## Abca1 – ATP binding cassette subfamily A member 1 in Rattus norvegicus [F1LNL3]

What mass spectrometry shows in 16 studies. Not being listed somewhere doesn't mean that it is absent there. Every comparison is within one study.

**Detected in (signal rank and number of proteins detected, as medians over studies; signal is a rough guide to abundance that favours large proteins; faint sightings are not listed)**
- frontal cortex; no. 1700 of 5800 (2 studies, 1600 to 1700)
- hippocampus; no. 3000 of 7300 (2 studies, 2700 to 3200)
- NR8383 cells; no. 2800 of 6000 (1 study)
- neurointermediate lobe of pituitary; no. 3200 of 7400 (2 studies, 3000 to 3400)
- spinal cord; no. 3300 of 6900 (2 studies, 2800 to 3700)
- bone marrow mesenchymal stromal cells; no. 3400 of 7300 (1 study)
- INS-1E cells; no. 4400 of 10000 (1 study)
- cortical neurons; no. 3200 of 4700 (1 study)

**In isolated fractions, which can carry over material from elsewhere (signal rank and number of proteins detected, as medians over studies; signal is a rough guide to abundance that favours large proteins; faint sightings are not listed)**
- cortical neurons, cell surface; no. 80 of 830 (1 study)
- frontal cortex, synaptosomes; no. 1100 of 6700 (1 study)
- liver, microsomes; no. 1500 of 5400 (1 study)

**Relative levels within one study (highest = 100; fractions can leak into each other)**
- fractions of INS-1E cells: membranes 100, nucleus 69, whole 54, cytoplasm 7

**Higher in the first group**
- right cerebral cortex of adult rats | MCAO with 14 days reperfusion vs sham | 1.7x (n=4)
- hippocampus of 8.5-month-old male rats | NHE6 knockout vs wild type | 1.4x (n=7)

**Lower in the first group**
- rat INS-1E insulinoma cells | thapsigargin 200 nM (16 h) vs untreated | 2.1x (n=2)
- rat INS-1E insulinoma cells | thapsigargin 200 nM (24 h) vs untreated | 2.2x (n=2)

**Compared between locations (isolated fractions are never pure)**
- Rattus norvegicus INS-1E cells | cytoplasm vs total lysate | 11x lower (n=3)